Title: HexCer 44:4;O3

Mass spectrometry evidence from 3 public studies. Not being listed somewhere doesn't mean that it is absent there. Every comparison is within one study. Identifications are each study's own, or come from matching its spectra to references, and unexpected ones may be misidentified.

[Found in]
MIA PaCa-2 cells (Homo sapiens): 1 study
eye (Mus musculus): 1 study
brain (Mus musculus): 1 study